## Bos taurus USP28 – Ubiquitin specific peptidase 28

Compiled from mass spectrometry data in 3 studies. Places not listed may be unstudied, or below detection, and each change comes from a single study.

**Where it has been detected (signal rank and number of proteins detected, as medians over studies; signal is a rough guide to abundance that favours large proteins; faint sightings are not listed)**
- 4-6 cell embryo: #570 of 1600 (1 study)
- 8-12 cell embryo: #610 of 1600 (1 study)
- embryo: #740 of 1700 (1 study)
- testis: #1400 of 4400 (1 study)